== Protein changes in human esophageal biopsies with active eosinophilic esophagitis versus controls [1-171 of 342] ==

Eosinophilic esophagitis is a chronic allergic disease in which food antigens drive eosinophils and other immune cells into the esophageal lining. The epithelium also thickens through expansion of its proliferating basal layer. Whole biopsies from patients with active disease (at least 15 eosinophils per high-power field) were compared with biopsies from people without active disease. The controls were people who never had the disease plus patients with a history of it whose biopsies showed no eosinophils.

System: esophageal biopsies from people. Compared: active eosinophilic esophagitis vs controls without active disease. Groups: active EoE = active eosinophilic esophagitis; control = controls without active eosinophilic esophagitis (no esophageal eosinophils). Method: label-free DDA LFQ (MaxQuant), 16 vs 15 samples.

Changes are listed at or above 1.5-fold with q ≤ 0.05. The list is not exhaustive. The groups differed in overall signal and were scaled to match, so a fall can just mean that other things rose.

Of 2406 proteins compared, 171 were higher and 171 lower in “active EoE” than in “control”.

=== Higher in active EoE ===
{"gene": "EPX", "factor": "560x", "consistent replicates": "16/16"}
{"gene": "EPPK1", "factor": "350x", "consistent replicates": "16/16"}
{"gene": "PRG2", "factor": "200x", "consistent replicates": "16/16"}
{"gene": "POSTN", "factor": "55x", "consistent replicates": "14/15"}
{"gene": "CLC", "factor": "54x", "consistent replicates": "16/16"}
{"gene": "RNASE3", "factor": "39x", "consistent replicates": "16/16"}
{"gene": "KRT17", "factor": "14x", "consistent replicates": "16/16"}
{"gene": "CTSC", "factor": "12x", "consistent replicates": "15/16"}
{"gene": "ALOX15", "factor": "12x", "consistent replicates": "13/16"}
{"gene": "TNC", "factor": "7.7x", "consistent replicates": "15/15"}
{"gene": "SERPINB4", "factor": "6.5x", "consistent replicates": "13/16"}
{"gene": "DPYD", "factor": "5.2x", "consistent replicates": "16/16"}
{"gene": "PKP2", "factor": "5.1x", "consistent replicates": "16/16"}
{"gene": "GIMAP4", "factor": "4.8x", "consistent replicates": "12/12"}
{"gene": "HCLS1", "factor": "4.4x", "consistent replicates": "14/15"}
{"gene": "CALD1", "factor": "4x", "consistent replicates": "14/16"}
{"gene": "CAPN14", "factor": "3.9x", "consistent replicates": "12/13"}
{"gene": "ITIH1", "factor": "3.7x", "consistent replicates": "13/16"}
{"gene": "CORO1A", "factor": "3.6x", "consistent replicates": "16/16"}
{"gene": "MYO1B", "factor": "3.5x", "consistent replicates": "11/11"}
{"gene": "GLRX", "factor": "3.4x", "consistent replicates": "15/16"}
{"gene": "ARHGDIB", "factor": "3.3x", "consistent replicates": "16/16"}
{"gene": "F13A1", "factor": "3.2x", "consistent replicates": "13/13"}
{"gene": "MX1", "factor": "3x", "consistent replicates": "14/16"}
{"gene": "COTL1", "factor": "2.9x", "consistent replicates": "15/16"}
{"gene": "CDKN2AIP", "factor": "2.9x", "consistent replicates": "16/16"}
{"gene": "PTPN6", "factor": "2.9x", "consistent replicates": "14/15"}
{"gene": "LSP1", "factor": "2.9x", "consistent replicates": "13/16"}
{"gene": "SF3B1", "factor": "2.8x", "consistent replicates": "16/16"}
{"gene": "TAP2", "factor": "2.8x", "consistent replicates": "15/15"}
{"gene": "MYOF", "factor": "2.8x", "consistent replicates": "15/16"}
{"gene": "BSG", "factor": "2.8x", "consistent replicates": "14/14"}
{"gene": "B2M", "factor": "2.8x", "consistent replicates": "15/16"}
{"gene": "ANXA6", "factor": "2.7x", "consistent replicates": "16/16"}
{"gene": "TRAFD1", "factor": "2.7x", "consistent replicates": "16/16"}
{"gene": "SCIN", "factor": "2.7x", "consistent replicates": "14/16"}
{"gene": "TAPBP", "factor": "2.6x", "consistent replicates": "15/15"}
{"gene": "S100P", "factor": "2.6x", "consistent replicates": "11/12"}
{"gene": "CD44", "factor": "2.6x", "consistent replicates": "15/16"}
{"gene": "RNF213", "factor": "2.6x", "consistent replicates": "10/10"}
{"gene": "LCP1", "factor": "2.6x", "consistent replicates": "16/16"}
{"gene": "HLA-B", "factor": "2.6x", "consistent replicates": "14/15"}
{"gene": "GGH", "factor": "2.5x", "consistent replicates": "10/10"}
{"gene": "HLA-A", "factor": "2.5x", "consistent replicates": "15/16"}
{"gene": "DUOX1", "factor": "2.5x", "consistent replicates": "16/16"}
{"gene": "CORO7", "factor": "2.5x", "consistent replicates": "13/13"}
{"gene": "SNRPA", "factor": "2.4x", "consistent replicates": "16/16"}
{"gene": "TXNRD1", "factor": "2.4x", "consistent replicates": "11/12"}
{"gene": "MANBAL", "factor": "2.4x", "consistent replicates": "8/9"}
{"gene": "PSMB10", "factor": "2.4x", "consistent replicates": "16/16"}
{"gene": "PSMB9", "factor": "2.4x", "consistent replicates": "12/13"}
{"gene": "ASS1", "factor": "2.4x", "consistent replicates": "15/15"}
{"gene": "PC", "factor": "2.4x", "consistent replicates": "13/13"}
{"gene": "CD9", "factor": "2.3x", "consistent replicates": "15/16"}
{"gene": "TYMP", "factor": "2.3x", "consistent replicates": "16/16"}
{"gene": "CTSD", "factor": "2.3x", "consistent replicates": "16/16"}
{"gene": "ITIH2", "factor": "2.3x", "consistent replicates": "14/16"}
{"gene": "ACTN1", "factor": "2.2x", "consistent replicates": "16/16"}
{"gene": "TFRC", "factor": "2.2x", "consistent replicates": "13/14"}
{"gene": "LIMA1", "factor": "2.2x", "consistent replicates": "15/16"}
{"gene": "H1-2", "factor": "2.2x", "consistent replicates": "14/16"}
{"gene": "HMGB3", "factor": "2.2x", "consistent replicates": "14/15"}
{"gene": "DCTD", "factor": "2.1x", "consistent replicates": "7/8"}
{"gene": "TRIR", "factor": "2.1x", "consistent replicates": "14/16"}
{"gene": "ALDH18A1", "factor": "2.1x", "consistent replicates": "10/12"}
{"gene": "RPA3", "factor": "2.1x", "consistent replicates": "10/11"}
{"gene": "NUP50", "factor": "2.1x", "consistent replicates": "13/14"}
{"gene": "MCM2", "factor": "2.1x", "consistent replicates": "15/16"}
{"gene": "CTSG", "factor": "2.1x", "consistent replicates": "14/16"}
{"gene": "ARHGEF1", "factor": "2.1x", "consistent replicates": "7/9"}
{"gene": "ADAR", "factor": "2x", "consistent replicates": "16/16"}
{"gene": "TPM4", "factor": "2x", "consistent replicates": "16/16"}
{"gene": "DUOXA1", "factor": "2x", "consistent replicates": "13/15"}
{"gene": "HSPH1", "factor": "2x", "consistent replicates": "16/16"}
{"gene": "TXNDC5", "factor": "2x", "consistent replicates": "13/16"}
{"gene": "UTP18", "factor": "2x", "consistent replicates": "12/13"}
{"gene": "PTMA", "factor": "2x", "consistent replicates": "14/16"}
{"gene": "DDX39A", "factor": "2x", "consistent replicates": "14/14"}
{"gene": "MSN", "factor": "1.9x", "consistent replicates": "15/16"}
{"gene": "KRT16", "factor": "1.9x", "consistent replicates": "13/16"}
{"gene": "PPT1", "factor": "1.9x", "consistent replicates": "13/14"}
{"gene": "STOM", "factor": "1.9x", "consistent replicates": "14/16"}
{"gene": "CA2", "factor": "1.9x", "consistent replicates": "14/16"}
{"gene": "YTHDF2", "factor": "1.9x", "consistent replicates": "13/15"}
{"gene": "PML", "factor": "1.9x", "consistent replicates": "15/16"}

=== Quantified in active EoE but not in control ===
{"gene": "MZB1", "replicates detected": "13/16"}

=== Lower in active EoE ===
{"gene": "CES1", "factor": "19x", "consistent replicates": "6/6"}
{"gene": "DSG1", "factor": "16x", "consistent replicates": "2/2"}
{"gene": "CRISP3", "factor": "15x", "consistent replicates": "4/4"}
{"gene": "TGM3", "factor": "12x", "consistent replicates": "16/16"}
{"gene": "CRYAB", "factor": "11x", "consistent replicates": "14/15"}
{"gene": "CDA", "factor": "7.6x", "consistent replicates": "7/7"}
{"gene": "FLG", "factor": "6.4x", "consistent replicates": "11/11"}
{"gene": "TMPRSS11B", "factor": "6.1x", "consistent replicates": "13/14"}
{"gene": "KRT7", "factor": "6.1x", "consistent replicates": "15/16"}
{"gene": "IVL", "factor": "5.8x", "consistent replicates": "15/16"}
{"gene": "CRNN", "factor": "5.7x", "consistent replicates": "16/16"}
{"gene": "A2ML1", "factor": "5.4x", "consistent replicates": "16/16"}
{"gene": "S100A8", "factor": "5.3x", "consistent replicates": "16/16"}
{"gene": "IL36A", "factor": "5.2x", "consistent replicates": "5/5"}
{"gene": "S100A9", "factor": "5.1x", "consistent replicates": "16/16"}
{"gene": "SLURP1", "factor": "5x", "consistent replicates": "3/3"}
{"gene": "SPRR3", "factor": "4.7x", "consistent replicates": "15/16"}
{"gene": "KRT6B", "factor": "4.7x", "consistent replicates": "16/16"}
{"gene": "KRT4", "factor": "4.5x", "consistent replicates": "16/16"}
{"gene": "KRT78", "factor": "4.5x", "consistent replicates": "16/16"}
{"gene": "SPRR2A", "factor": "4.5x", "consistent replicates": "11/11"}
{"gene": "FAM25G/FAM25C/FAM25A", "factor": "4.4x", "consistent replicates": "3/3"}
{"gene": "TMPRSS11E", "factor": "4.1x", "consistent replicates": "11/12"}
{"gene": "HSPA2", "factor": "4.1x", "consistent replicates": "14/14"}
{"gene": "ABLIM1", "factor": "4x", "consistent replicates": "16/16"}
{"gene": "DDAH1", "factor": "3.9x", "consistent replicates": "9/10"}
{"gene": "ERO1A", "factor": "3.9x", "consistent replicates": "15/15"}
{"gene": "SBSN", "factor": "3.8x", "consistent replicates": "12/16"}
{"gene": "VSIG10L", "factor": "3.7x", "consistent replicates": "14/14"}
{"gene": "IL1RN", "factor": "3.7x", "consistent replicates": "16/16"}
{"gene": "ECM1", "factor": "3.6x", "consistent replicates": "16/16"}
{"gene": "AKR1B10", "factor": "3.4x", "consistent replicates": "13/15"}
{"gene": "KRT13", "factor": "3.3x", "consistent replicates": "16/16"}
{"gene": "MGLL", "factor": "3.3x", "consistent replicates": "6/7"}
{"gene": "ACP3", "factor": "3.2x", "consistent replicates": "6/6"}
{"gene": "TTC22", "factor": "3.2x", "consistent replicates": "10/11"}
{"gene": "CSTB", "factor": "3.2x", "consistent replicates": "16/16"}
{"gene": "AKR1C3", "factor": "3.1x", "consistent replicates": "6/6"}
{"gene": "ENDOU", "factor": "3x", "consistent replicates": "3/3"}
{"gene": "PADI1", "factor": "3x", "consistent replicates": "7/7"}
{"gene": "DHRS1", "factor": "3x", "consistent replicates": "8/9"}
{"gene": "MUC21", "factor": "2.9x", "consistent replicates": "6/6"}
{"gene": "PHGDH", "factor": "2.9x", "consistent replicates": "16/16"}
{"gene": "FABP5", "factor": "2.9x", "consistent replicates": "15/16"}
{"gene": "CALML3", "factor": "2.9x", "consistent replicates": "15/16"}
{"gene": "CSTA", "factor": "2.8x", "consistent replicates": "12/12"}
{"gene": "AKR1C2", "factor": "2.7x", "consistent replicates": "7/8"}
{"gene": "AKR1C1", "factor": "2.7x", "consistent replicates": "13/15"}
{"gene": "EPHX2", "factor": "2.7x", "consistent replicates": "11/11"}
{"gene": "SLURP2/LYNX1", "factor": "2.7x", "consistent replicates": "8/8"}
{"gene": "TOM1", "factor": "2.7x", "consistent replicates": "14/15"}
{"gene": "SERPINB1", "factor": "2.6x", "consistent replicates": "15/16"}
{"gene": "KLK13", "factor": "2.6x", "consistent replicates": "15/16"}
{"gene": "CRCT1", "factor": "2.6x", "consistent replicates": "10/10"}
{"gene": "TUBB2A", "factor": "2.6x", "consistent replicates": "14/14"}
{"gene": "ACOT11", "factor": "2.6x", "consistent replicates": "5/6"}
{"gene": "CRIP2", "factor": "2.6x", "consistent replicates": "16/16"}
{"gene": "PITHD1", "factor": "2.6x", "consistent replicates": "14/14"}
{"gene": "DSC2", "factor": "2.6x", "consistent replicates": "16/16"}
{"gene": "IL18", "factor": "2.6x", "consistent replicates": "15/16"}
{"gene": "DAPL1", "factor": "2.5x", "consistent replicates": "12/14"}
{"gene": "SCEL", "factor": "2.5x", "consistent replicates": "16/16"}
{"gene": "NUCB2", "factor": "2.5x", "consistent replicates": "11/12"}
{"gene": "SPRR1A", "factor": "2.5x", "consistent replicates": "15/16"}
{"gene": "NDRG1", "factor": "2.4x", "consistent replicates": "16/16"}
{"gene": "CLCA4", "factor": "2.4x", "consistent replicates": "14/16"}
{"gene": "TGM1", "factor": "2.4x", "consistent replicates": "16/16"}
{"gene": "ZNF185", "factor": "2.4x", "consistent replicates": "16/16"}
{"gene": "PPL", "factor": "2.4x", "consistent replicates": "16/16"}
{"gene": "CLIC3", "factor": "2.4x", "consistent replicates": "16/16"}
{"gene": "TPRG1", "factor": "2.4x", "consistent replicates": "8/9"}
{"gene": "NEBL", "factor": "2.4x", "consistent replicates": "16/16"}
{"gene": "ALDH3A1", "factor": "2.4x", "consistent replicates": "15/16"}
{"gene": "CYSRT1", "factor": "2.3x", "consistent replicates": "13/13"}
{"gene": "HOPX", "factor": "2.3x", "consistent replicates": "15/15"}
{"gene": "CMAS", "factor": "2.3x", "consistent replicates": "15/15"}
{"gene": "NCCRP1", "factor": "2.3x", "consistent replicates": "15/15"}
{"gene": "CALML5", "factor": "2.3x", "consistent replicates": "9/11"}
{"gene": "EPS8L1", "factor": "2.3x", "consistent replicates": "16/16"}
{"gene": "CNN3", "factor": "2.3x", "consistent replicates": "14/16"}
{"gene": "TOLLIP", "factor": "2.2x", "consistent replicates": "16/16"}
{"gene": "NAGK", "factor": "2.2x", "consistent replicates": "16/16"}
{"gene": "QSOX1", "factor": "2.2x", "consistent replicates": "8/8"}
{"gene": "TRIP10", "factor": "2.2x", "consistent replicates": "14/15"}
{"gene": "RANBP9", "factor": "2.1x", "consistent replicates": "7/7"}

Eosinophil proteins are among the strongest increases: eosinophil peroxidase, major basic protein (PRG2), galectin-10 and eosinophil cationic protein. These largest increases therefore largely reflect infiltrating cells rather than altered protein levels in resident epithelium. Falling proteins include desmoglein-1 and markers of terminal squamous differentiation such as filaggrin, involucrin, cornulin, transglutaminases and small proline-rich proteins, in line with expansion of the basal zone. Calpain-14 and epiplakin rise even though most esophagus-enriched proteins fall.